# PC 16:1_17:1

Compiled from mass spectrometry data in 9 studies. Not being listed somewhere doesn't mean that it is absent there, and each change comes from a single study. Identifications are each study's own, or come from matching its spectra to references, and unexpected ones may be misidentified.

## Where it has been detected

Hep3B cells (Homo sapiens)  2 studies
1771 cells (Canis lupus familiaris)  1 study
17CM98 cells (Canis lupus familiaris)  1 study
Abram cells (Canis lupus familiaris)  1 study
Angus cells (Canis lupus familiaris)  1 study
Bliley cells (Canis lupus familiaris)  1 study
C2 cells (Canis lupus familiaris)  1 study
CML10C2 cells (Canis lupus familiaris)  1 study
CML6M cells (Canis lupus familiaris)  1 study
CMT12 cells (Canis lupus familiaris)  1 study
CMT27 cells (Canis lupus familiaris)  1 study
CTAC cells (Canis lupus familiaris)  1 study
Cindy-HSA cells (Canis lupus familiaris)  1 study
D17 cells (Canis lupus familiaris)  1 study
DH82 cells (Canis lupus familiaris)  1 study
Den-HSA cells (Canis lupus familiaris)  1 study
Gracie cells (Canis lupus familiaris)  1 study
HMPOS cells (Canis lupus familiaris)  1 study
Jones cells (Canis lupus familiaris)  1 study
Kinsey cells (Canis lupus familiaris)  1 study
McKinley cells (Canis lupus familiaris)  1 study
Moresco cells (Canis lupus familiaris)  1 study
Nike cells (Canis lupus familiaris)  1 study
OS24 cells (Canis lupus familiaris)  1 study
OSA8 cells (Canis lupus familiaris)  1 study
PARKS cells (Canis lupus familiaris)  1 study
SB cells (Canis lupus familiaris)  1 study
STSA-1 cells (Canis lupus familiaris)  1 study
Tyler1 cells (Canis lupus familiaris)  1 study
Tyler2 cells (Canis lupus familiaris)  1 study
Yamane cells (Canis lupus familiaris)  1 study
HEK293 cells (Homo sapiens)  1 study
tongue (Homo sapiens)  1 study
HCT116 spheroids (Homo sapiens)  1 study
HT-29 spheroids (Homo sapiens)  1 study
U2OS cells (Homo sapiens)  1 study
MIA PaCa-2 cells (Homo sapiens)  1 study
C2C12 cells (Mus musculus)  1 study
cultured cells (Mycoplasma mycoides)  1 study

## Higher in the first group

cerulenin (IC50, 48 h) vs control [human HCT 116 colorectal cancer spheroids]: 1.8x (n=5)

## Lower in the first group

oleic acid (24 h) vs basal medium, in wild-type PNPLA3 cells [human Hep3B cells expressing wild-type PNPLA3]: 1.7x (n=12)
oleic acid (24 h) vs basal medium, in PNPLA3(I148M) cells [human Hep3B cells expressing PNPLA3(I148M)]: 1.8x (n=12)